Metabolites in hearts of 5-6-month-old untreated C57BL/6 mice

Whole hearts were taken from untreated young adult (5-6-month-old) C57BL/6 mice, which were the young reference group in a study of cardiac ageing. Hearts were flushed with saline, cut into pieces and snap-frozen. Polar metabolites were then measured with a targeted HILIC LC-MS/MS panel on a triple-quadrupole instrument.

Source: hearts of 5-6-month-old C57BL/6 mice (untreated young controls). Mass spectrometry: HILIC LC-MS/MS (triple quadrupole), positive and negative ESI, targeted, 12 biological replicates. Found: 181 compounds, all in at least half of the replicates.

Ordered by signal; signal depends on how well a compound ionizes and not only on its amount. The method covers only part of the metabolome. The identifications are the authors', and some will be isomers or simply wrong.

1. Malic acid
2. Creatine
3. Hypoxanthine
4. Glycerophosphocholine
5. AMP
6. Hexose phosphate
7. Ribose 5-phosphate
8. Inosine
9. Glutamic acid
10. Carnitine
11. Glutamine
12. CAR 2:0
13. Adenosine
14. Lactic acid
15. Choline
16. Ribulose 5-phosphate
17. Xanthine
18. Betaine
19. Taurine
20. Succinylcarnitine
21. Fumaric acid
22. Glyceraldehyde 3-phosphate
23. Dihydroxyacetone phosphate
24. IMP
25. Arginine
26. Nicotinamide
27. UDP-N-acetylglucosamine
28. Histidine
29. S-Adenosylmethionine
30. Erythronic acid
31. Threonic acid
32. Alanine
33. FAD
34. Adenine
35. Lysine
36. Thiamine
37. Sedoheptulose 7-phosphate
38. Pantothenic acid
39. Glutathione disulfide
40. Aspartic acid
41. ADP
42. 2-Hydroxyglutaric acid
43. Phenylalanine
44. Carnosine
45. GMP
46. Citrulline
47. Phosphoethanolamine
48. Hydroxyproline
49. N6,N6,N6-Trimethyllysine
50. 2-Phosphoglyceric acid or 3-Phosphoglyceric acid
51. Linoleic acid
52. Uracil
53. Serine
54. Erythrose 4-phosphate
55. 3-Hydroxybutyric acid
56. Leucine or Norleucine
57. Anserine
58. N-Acetylneuraminic acid
59. Inositol
60. Histamine
61. Threonine
62. 2-Hydroxybutyric acid
63. Guanosine
64. Epinephrine
65. Xylonic acid
66. S-Adenosylhomocysteine
67. Cytidine
68. Valine
69. Cholesteryl sulfate
70. Allantoin
71. Riboflavin
72. Malondialdehyde
73. UDP-Glucose
74. Fructose bisphosphate
75. Glucose
76. 6-Phosphogluconic acid
77. 2-Aminoisobutyric acid
78. Pseudouridine
79. Methionine sulfoxide
80. Palmitic acid
81. Asymmetric dimethylarginine or Symmetric dimethylarginine
82. Uric acid
83. ATP
84. 1-Methylnicotinamide
85. Thiamine pyrophosphate
86. Sorbitol
87. UMP
88. Ornithine
89. Creatinine
90. Isoleucine or allo-Isoleucine
91. Uridine
92. Betaine aldehyde
93. Asparagine
94. Argininosuccinic acid
95. Tryptophan
96. 1-Methylhistidine or 3-Methylhistidine
97. Deoxycarnitine
98. Arachidonic acid
99. N-Acetylalanine
100. Tyrosine
101. Hypotaurine
102. Orotic acid
103. Trigonelline
104. Homoarginine
105. Proline
106. Xanthosine
107. Glycerol 3-phosphate
108. Glutathione
109. 1-Methyladenosine
110. N-Acetylaspartylglutamic acid
111. Mevalonic acid
112. Taurocyamine
113. Glutarylcarnitine
114. Arabitol or Xylitol
115. Linolenic acid
116. Methylmalonic acid
117. NAD+
118. CDP
119. Aminolevulinic acid
120. Pyroglutamic acid
121. 3-Hydroxyisovaleric acid
122. Phosphocreatine
123. N-Acetylglycine
124. CMP
125. NADH
126. Ethylmalonic acid
127. Glycine
128. Mannitol
129. Mannose
130. Isovalerylcarnitine
131. Pipecolic acid
132. 5'-Methylthioadenosine
133. Methionine
134. Pyridoxal 5'-phosphate
135. Glycylproline
136. Guanine
137. Pyridoxamine
138. Methylguanidine
139. beta-Alanine
140. Tetrahydrobiopterin
141. NADPH
142. Isobutyrylglycine
143. Deoxycytidine
144. Indoxyl sulfate
145. Putrescine
146. Glyceric acid
147. Homocitrulline
148. 1-Methylhistamine
149. Phosphotyrosine
150. N6-Acetyllysine
151. Indole-3-lactic acid
152. 5-Aminovaleric acid
153. N-Acetylmethionine
154. N-Formylmethionine
155. Guanidoacetic acid
156. Ethanolamine
157. Phosphoadenosine phosphosulfate
158. Dimethylglycine
159. gamma-Aminobutyric acid
160. N-Acetylglutamine
161. Cystine
162. Deoxyguanosine
163. GTP
164. Thymine
165. Glucuronic acid
166. Indole-3-carboxylic acid
167. Isovalerylglycine
168. Adenylosuccinic acid
169. N-Carbamoyl-beta-alanine
170. Cystathionine
171. 6-Methyladenosine
172. 7-Methylguanine
173. CTP
174. 5-Methylcytidine
175. cAMP
176. NADP+
177. dCMP
178. Pyruvic acid
179. Kynurenine
180. Serotonin
181. N2,N2-Dimethylguanosine

Creatine, carnitine, acetylcarnitine (CAR 2:0), taurine and malic acid are among the strongest signals, as expected for an oxidative, fatty-acid-burning muscle. ATP and phosphocreatine rank low, whereas AMP, inosine and hypoxanthine rank high, which suggests breakdown of high-energy phosphates between death and freezing.